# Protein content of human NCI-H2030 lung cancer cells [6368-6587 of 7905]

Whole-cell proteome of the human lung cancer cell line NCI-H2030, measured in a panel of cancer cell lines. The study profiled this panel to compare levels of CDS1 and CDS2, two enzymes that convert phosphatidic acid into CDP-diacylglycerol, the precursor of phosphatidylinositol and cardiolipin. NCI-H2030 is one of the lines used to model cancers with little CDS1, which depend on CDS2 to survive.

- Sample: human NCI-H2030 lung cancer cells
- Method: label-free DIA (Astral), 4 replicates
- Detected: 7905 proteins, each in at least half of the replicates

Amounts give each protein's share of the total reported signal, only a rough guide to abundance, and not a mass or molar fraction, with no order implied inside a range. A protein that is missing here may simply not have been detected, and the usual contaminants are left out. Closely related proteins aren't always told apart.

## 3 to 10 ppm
Protein Abitram (ABITRAM) [Q9NX38]; Adenylate cyclase type 3 (ADCY3) [O60266]; Protein argonaute-1 (AGO1) [Q9UL18]; Protein argonaute-4 (AGO4/AGO3/AGO1) [Q9HCK5]; Aldehyde dehydrogenase family 3 member B1 (ALDH3B1) [P43353]; Rho GTPase-activating protein 21 (ARHGAP21) [Q5T5U3]; ADP-ribosylation factor-like protein 13B (ARL13B) [Q3SXY8]; ATPase family AAA domain-containing protein 5 (ATAD5) [Q96QE3]; Cyclic AMP-dependent transcription factor ATF-2 (ATF2) [P15336]; Cyclic AMP-dependent transcription factor ATF-6 beta (ATF6B) [Q99941]; Polyamine-transporting ATPase 13A3 (ATP13A3) [Q9H7F0]; Ataxin-7 (ATXN7) [O15265]; 5-azacytidine-induced protein 2 (AZI2) [Q9H6S1]; N-acetyllactosaminide beta-1,3-N-acetylglucosaminyltransferase 2 (B3GNT2) [Q9NY97]; Beta-1,4-galactosyltransferase 4 (B4GALT4) [O60513]; B-cell CLL/lymphoma 7 protein family member C (BCL7C) [Q8WUZ0]; BEN domain-containing protein 3 (BEND3) [Q5T5X7].
BMP-2-inducible protein kinase (BMP2K) [Q9NSY1]; Bone morphogenetic protein receptor type-2 (BMPR2) [Q13873]; Fanconi anemia group J protein (BRIP1) [Q9BX63]; Breast cancer metastasis-suppressor 1 (BRMS1) [Q9HCU9]; Glycoprotein-N-acetylgalactosamine 3-beta-galactosyltransferase 1 (C1GALT1) [Q9NS00]; C1GALT1-specific chaperone 1 (C1GALT1C1) [Q96EU7]; UPF0538 protein C2orf76 (C2orf76) [Q3KRA6]; Guanine nucleotide exchange factor C9orf72 (C9orf72) [Q96LT7]; Calcium/calmodulin-dependent protein kinase kinase 2 (CAMKK2) [Q96RR4]; Calmodulin-regulated spectrin-associated protein 3 (CAMSAP3) [Q9P1Y5]; Caskin-2 (CASKIN2) [Q8WXE0]; Coiled-coil domain-containing protein 91 (CCDC91) [Q7Z6B0]; CDAN1-interacting nuclease 1 (CDIN1) [Q9Y2V0]; Centromere protein T (CENPT) [Q96BT3]; Inactive glycosyltransferase 25 family member 3 (CERCAM) [Q5T4B2]; Charged multivesicular body protein 4c (CHMP4C) [Q96CF2]; N-chimaerin (CHN1) [P15882].
Chondroitin sulfate glucuronyltransferase (CHPF2) [Q9P2E5]; Calmegin (CLGN) [O14967]; Dual specificity protein kinase CLK4 (CLK4) [Q9HAZ1]; Bis(monoacylglycero)phosphate synthase CLN5 (CLN5) [O75503]; Nuclear envelope phosphatase-regulatory subunit 1 (CNEP1R1) [Q8N9A8]; Coronin-2A (CORO2A) [Q92828]; CREB-regulated transcription coactivator 1 (CRTC1) [Q6UUV9]; Carboxy-terminal domain RNA polymerase II polypeptide A small phosphatase 1 (CTDSP1) [Q9GZU7]; Death domain-associated protein 6 (DAXX) [Q9UER7]; DDB1- and CUL4-associated factor 5 (DCAF5) [Q96JK2]; Triacylglycerol hydrolase DDHD2 (DDHD2) [O94830]; Diacylglycerol kinase zeta (DGKZ) [Q13574]; Disco-interacting protein 2 homolog A (DIP2A) [Q14689]; Dixin (DIXDC1) [Q155Q3]; DnaJ homolog subfamily C member 10 (DNAJC10) [Q8IXB1]; Protein DOP1B (DOP1B) [Q9Y3R5]; Dipeptidyl peptidase 8 (DPP8) [Q6V1X1].
Dystrobrevin beta (DTNB) [O60941]; Eukaryotic translation initiation factor 2-alpha kinase 3 (EIF2AK3) [Q9NZJ5]; BRCA2-interacting transcriptional repressor EMSY (EMSY) [Q7Z589]; Mitochondrial enolase superfamily member 1 (ENOSF1) [Q7L5Y1]; Nucleoside diphosphate phosphatase ENTPD5 (ENTPD5) [O75356]; N-acetyltransferase ESCO2 (ESCO2) [Q56NI9]; Transcription factor ETV6 (ETV6) [P41212]; Exostosin-like 3 (EXTL3) [O43909]; Protein FAM83G (FAM83G) [A6ND36]; F-box/LRR-repeat protein 3 (FBXL3) [Q9UKT7]; F-box only protein 44 (FBXO44) [Q9H4M3]; F-box only protein 5 (FBXO5) [Q9UKT4]; FGFR1 oncogene partner 2 (FGFR1OP2) [Q9NVK5]; Hepatocyte nuclear factor 3-alpha (FOXA1) [P55317]; Forkhead box protein J2 (FOXJ2) [Q9P0K8]; Ferric-chelate reductase 1 (FRRS1) [Q6ZNA5]; GDP-fucose protein O-fucosyltransferase 4 (FUT11) [Q495W5].
Glucose-6-phosphatase 3 (G6PC3) [Q9BUM1]; Glycine dehydrogenase (decarboxylating), mitochondrial (GLDC) [P23378]; Glycerol-3-phosphate acyltransferase 1, mitochondrial (GPAM) [Q9HCL2]; Glutamate receptor-interacting protein 1 (GRIP1) [Q9Y3R0]; G protein-coupled receptor kinase 3 (GRK3) [P35626]; GTP-binding protein 8 (GTPBP8) [Q8N3Z3]; Homocysteine-responsive endoplasmic reticulum-resident ubiquitin-like domain member 1 protein (HERPUD1) [Q15011]; Protein HIRA (HIRA) [P54198]; BLOC-2 complex member HPS3 (HPS3) [Q969F9]; Inhibitor of Bruton tyrosine kinase (IBTK) [Q9P2D0]; Intraflagellar transport protein 122 homolog (IFT122) [Q9HBG6]; Intraflagellar transport protein 140 homolog (IFT140) [Q96RY7]; Intraflagellar transport protein 56 (IFT56) [A0AVF1]; Intraflagellar transport protein 70B (IFT70B/IFT70A) [Q8N4P2]; Protein ILRUN (ILRUN) [Q9H6K1]; Interleukin-1 receptor-associated kinase 4 (IRAK4) [Q9NWZ3]; Pre-mRNA-splicing factor ISY1 homolog (ISY1) [Q9ULR0].
Integrin beta-3 (ITGB3) [P05106]; Lysine-specific demethylase 5C (KDM5C) [P41229]; Kinesin-like protein KIF18A (KIF18A) [Q8NI77]; Kinesin light chain 3 (KLC3) [Q6P597]; Kelch-like protein 36 (KLHL36) [Q8N4N3]; Kelch-like protein 42 (KLHL42) [Q9P2K6]; N-lysine methyltransferase KMT5A (KMT5A) [Q9NQR1]; Kynurenine--oxoglutarate transaminase 1 (KYAT1) [Q16773]; Lysophosphatidylcholine acyltransferase 2 (LPCAT2) [Q7L5N7]; Leucine-rich repeat-containing protein 28 (LRRC28) [Q86X40]; LYR motif-containing protein 1 (LYRM1) [O43325]; Membrane-associated guanylate kinase, WW and PDZ domain-containing protein 1 (MAGI1) [Q96QZ7]; Mitogen-activated protein kinase kinase kinase kinase 3 (MAP4K3) [Q8IVH8]; Methyl-CpG-binding domain protein 1 (MBD1) [Q9UIS9]; Mediator of RNA polymerase II transcription subunit 7 (MED7) [O43513]; Tyrosine-protein kinase Mer (MERTK) [Q12866]; MHC class I polypeptide-related sequence A (MICA) [Q29983].
Ubiquitin carboxyl-terminal hydrolase MINDY-1 (MINDY1) [Q8N5J2]; Max-like protein X (MLX) [Q9UH92]; Cobalamin trafficking protein CblD (MMADHC) [Q9H3L0]; Myb-related protein B (MYBL2) [P10244]; c-Myc-binding protein (MYCBP) [Q99417]; Unconventional myosin-IXa (MYO9A) [B2RTY4]; H/ACA ribonucleoprotein complex non-core subunit NAF1 (NAF1) [Q96HR8]; Nucleosome assembly protein 1-like 5 (NAP1L5) [Q96NT1]; Neuron navigator 1 (NAV1) [Q8NEY1]; Nuclear receptor coactivator 2 (NCOA2) [Q15596]; Nectin-1 (NECTIN1) [Q15223]; Nuclear factor interleukin-3-regulated protein (NFIL3) [Q16649]; Na(+)/H(+) exchange regulatory cofactor NHE-RF2 (NHERF2) [Q15599]; NHL repeat-containing protein 3 (NHLRC3) [Q5JS37]; NACHT, LRR and PYD domains-containing protein 6 (NLRP6) [P59044]; Protein NPAT (NPAT) [Q14207]; Neuronal pentraxin receptor (NPTXR) [O95502].
Nuclear receptor subfamily 4immunitygroup A member 1 (NR4A1) [P22736]; Peroxisomal coenzyme A diphosphatase NUDT7 (NUDT7) [P0C024]; Oligophrenin-1 (OPHN1) [O60890]; OTU domain-containing protein 5 (OTUD5) [Q96G74]; Transmembrane prolyl 4-hydroxylase (P4HTM) [Q9NXG6]; Platelet-activating factor acetylhydrolase 2, cytoplasmic (PAFAH2) [Q99487]; PAN2-PAN3 deadenylation complex subunit PAN3 (PAN3) [Q58A45]; Protein-L-isoaspartate O-methyltransferase domain-containing protein 1 (PCMTD1) [Q96MG8]; Programmed cell death protein 2 (PDCD2) [Q16342]; All trans-polyprenyl-diphosphate synthase PDSS2 (PDSS2) [Q86YH6]; 6-phosphofructo-2-kinase/fructose-2,6-bisphosphatase 4 (PFKFB4) [Q16877]; PRKCA-binding protein (PICK1) [Q9NRD5]; Phosphatidylinositol N-acetylglucosaminyltransferase subunit Q (PIGQ) [Q9BRB3]; Phospholipid phosphatase 3 (PLPP3) [O14495]; Phospholipid scramblase 3 (PLSCR3) [Q9NRY6]; DNA polymerase subunit gamma-1 (POLG) [P54098]; DNA polymerase subunit gamma-2 (POLG2) [Q9UHN1].
DNA-directed RNA polymerase I subunit RPA49 (POLR1E) [Q9GZS1]; Protection of telomeres protein 1 (POT1) [Q9NUX5]; Protein phosphatase 1H (PPM1H) [Q9ULR3]; Protein phosphatase PTC7 homolog (PPTC7) [Q8NI37]; PR domain zinc finger protein 2 (PRDM2) [Q13029]; Pre-mRNA-splicing factor 38B (PRPF38B) [Q5VTL8]; Pyridine nucleotide-disulfide oxidoreductase domain-containing protein 1 (PYROXD1) [Q8WU10]; R3H domain-containing protein 1 (R3HDM1) [Q15032]; Helicase ARIP4 (RAD54L2) [Q9Y4B4]; Cell cycle checkpoint control protein RAD9A (RAD9A) [Q99638]; Ras GTPase-activating protein 2 (RASA2) [Q15283]; RanBP-type and C3HC4-type zinc finger-containing protein 1 (RBCK1) [Q9BYM8]; Roquin-2 (RC3H2) [Q9HBD1]; RanBP2-like and GRIP domain-containing protein 4 (RGPD4/RGPD3/RGPD8/…) [Q7Z3J3]; Regulating synaptic membrane exocytosis protein 4 (RIMS4) [Q9H426]; RecQ-mediated genome instability protein 1 (RMI1) [Q9H9A7]; E3 ubiquitin-protein ligase RNF10 (RNF10) [Q8N5U6].
Ras-responsive element-binding protein 1 (RREB1) [Q92766]; Retinoic acid receptor RXR-alpha (RXRA) [P19793]; Lathosterol oxidase (SC5D) [O75845]; S phase cyclin A-associated protein in the endoplasmic reticulum (SCAPER) [Q9BY12]; Protein-associating with the carboxyl-terminal domain of ezrin (SCYL3) [Q8IZE3]; Vesicle-trafficking protein SEC22a (SEC22A) [Q96IW7]; Selenocysteine insertion sequence-binding protein 2-like (SECISBP2L) [Q93073]; Semaphorin-4B (SEMA4B) [Q9NPR2]; SEC14 domain and spectrin repeat-containing protein 1 (SESTD1) [Q86VW0]; Vesicle transport protein SFT2C (SFT2D3) [Q587I9]; Shugoshin 2 (SGO2) [Q562F6]; SH2 domain-containing protein 3A (SH2D3A) [Q9BRG2]; Serine/threonine-protein kinase SIK3 (SIK3) [Q9Y2K2]; Homeobox protein SIX5 (SIX5) [Q8N196]; Mitochondrial adenyl nucleotide antiporter SLC25A25 (SLC25A25) [Q6KCM7]; Small integral membrane protein 26 (SMIM26) [A0A096LP01]; snRNA-activating protein complex subunit 1 (SNAPC1) [Q16533].
U11/U12 small nuclear ribonucleoprotein 48 kDa protein (SNRNP48) [Q6IEG0]; Sorting nexin-13 (SNX13) [Q9Y5W8]; Transcription factor SOX-13 (SOX13) [Q9UN79]; Sp110 nuclear body protein (SP110) [Q9HB58]; Nuclear body protein SP140-like protein (SP140L) [Q9H930]; Protein spinster homolog 1 (SPNS1) [Q9H2V7]; AMSH-like protease (STAMBPL1) [Q96FJ0]; Metalloreductase STEAP2 (STEAP2) [Q8NFT2]; CST complex subunit STN1 (STN1) [Q9H668]; Suppressor of fused homolog (SUFU) [Q9UMX1]; Synaptopodin (SYNPO) [Q8N3V7]; Phosphatidate cytidylyltransferase, mitochondrial (TAMM41) [Q96BW9]; G/T mismatch-specific thymine DNA glycosylase (TDG) [Q13569]; Metalloproteinase inhibitor 2 (TIMP2) [P16035]; TLC domain-containing protein 1 (TLCD1) [Q96CP7]; Protein lifeguard 3 (TMBIM1) [Q969X1]; Transmembrane protein 14C (TMEM14C) [Q9P0S9].
Transmembrane protein 168 (TMEM168) [Q9H0V1]; Membralin (TMEM259) [Q4ZIN3]; Tumor necrosis factor receptor superfamily member 10B (TNFRSF10B) [O14763]; Trinucleotide repeat-containing gene 18 protein (TNRC18) [O15417]; Torsin-3A (TOR3A) [Q9H497]; Trafficking protein particle complex subunit 10 (TRAPPC10) [P48553]; Tastin (TROAP) [Q12815]; tRNA-splicing endonuclease subunit Sen2 (TSEN2) [Q8NCE0]; Tetratricopeptide repeat protein 12 (TTC12) [Q9H892]; Tetratricopeptide repeat protein 21B (TTC21B) [Q7Z4L5]; Transcription termination factor 1 (TTF1) [Q15361]; Golgi apparatus membrane protein TVP23 homolog C (TVP23C/TVP23B) [Q96ET8]; Ubiquitin carboxyl-terminal hydrolase 40 (USP40) [Q9NVE5]; Vezatin (VEZT) [Q9HBM0]; Vacuolar protein sorting-associated protein 37B (VPS37B) [Q9H9H4]; Serine/threonine-protein kinase VRK3 (VRK3) [Q8IV63]; V-set and immunoglobulin domain-containing protein 10 (VSIG10) [Q8N0Z9].
WD repeat and FYVE domain-containing protein 3 (WDFY3) [Q8IZQ1]; WD repeat-containing protein 87 (WDR87) [Q6ZQQ6]; Winged helix repair factor 1 (WHR1) [P49842]; NEDD4-like E3 ubiquitin-protein ligase WWP1 (WWP1) [Q9H0M0]; DNA repair protein complementing XP-A cells (XPA) [P23025]; Xyloside xylosyltransferase 1 (XXYLT1) [Q8NBI6]; Transcription factor YY2 (YY2) [O15391]; Zinc finger and BTB domain-containing protein 10 (ZBTB10) [Q96DT7]; Zinc finger and BTB domain-containing protein 21 (ZBTB21) [Q9ULJ3]; Zinc finger and BTB domain-containing protein 7A (ZBTB7A) [O95365]; rRNA N(6)-adenosine-methyltransferase ZCCHC4 (ZCCHC4) [Q9H5U6]; Zinc finger protein 106 (ZNF106) [Q9H2Y7]; Zinc finger protein 219 (ZNF219) [Q9P2Y4]; Zinc finger protein 507 (ZNF507) [Q8TCN5]; Zinc finger protein 668 (ZNF668) [Q96K58]; Zinc finger protein 740 (ZNF740) [Q8NDX6].